## Rattus norvegicus Tsr1, Pre-rRNA-processing protein TSR1 homolog

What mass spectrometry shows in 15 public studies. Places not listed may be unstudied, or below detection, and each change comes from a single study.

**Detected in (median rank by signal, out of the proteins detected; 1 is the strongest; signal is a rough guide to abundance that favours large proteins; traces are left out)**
• RCS cells	no. 1000 of 3400 (1 study)
• PC12 cells	no. 1100 of 3900 (1 study)
• heart primordium	no. 1600 of 7200 (1 study)
• INS-1 cells	no. 1400 of 5000 (1 study)
• astrocytes	no. 1400 of 3700 (1 study)
• INS-1E cells	no. 2700 of 10000 (1 study)
• primitive heart tube	no. 2400 of 7100 (1 study)
• cultured neuronal cells	no. 2500 of 6300 (1 study)
• thymus	no. 2000 of 3800 (1 study)
• cardiomyocytes	no. 2600 of 5500 (1 study)
• NR8383 cells	no. 3000 of 6000 (1 study)
• R28 cells	no. 2500 of 4200 (1 study)
• testis	no. 3000 of 5600 (1 study)
• bone marrow mesenchymal stromal cells	no. 4700 of 7300 (1 study)

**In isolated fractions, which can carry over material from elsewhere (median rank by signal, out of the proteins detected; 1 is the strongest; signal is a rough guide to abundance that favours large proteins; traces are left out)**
• INS-1E cells, cytoplasm	no. 1800 of 6800 (1 study)
• INS-1E cells, nucleus	no. 2200 of 9300 (1 study)

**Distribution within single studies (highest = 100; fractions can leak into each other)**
• fractions of INS-1E cells: cytoplasm 100, nucleus 78, whole 54, membranes 42

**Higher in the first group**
• 24 h after oleic acid vs before treatment, in lung tissue of rats: 1.6-fold (n=3)
• Tbx18 transduction vs GFP transduction, in neonatal rat ventricular myocytes in culture: 1.5-fold (n=5)